## 1-phosphatidylinositol 4,5-bisphosphate phosphodiesterase (PLCB1), Macaca mulatta [F6ZKL2]

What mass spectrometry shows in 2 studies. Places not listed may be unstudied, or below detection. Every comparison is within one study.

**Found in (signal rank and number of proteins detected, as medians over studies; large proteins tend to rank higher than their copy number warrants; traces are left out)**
* supramarginal gyrus	no. 340 of 6200 (1 study)
* superior temporal gyrus	no. 340 of 6000 (1 study)
* frontal pole	no. 440 of 6000 (1 study)
* hippocampus	no. 560 of 5800 (1 study)
* primary visual cortex	no. 320 of 1200 (1 study)
* entorhinal cortex	no. 350 of 1300 (1 study)
* dorsolateral prefrontal cortex	no. 380 of 1100 (1 study)
* hypothalamus	no. 1100 of 6100 (1 study)
* lung	no. 3600 of 6200 (1 study)
* cecum	no. 4300 of 6500 (1 study)
* stomach	no. 4500 of 6600 (1 study)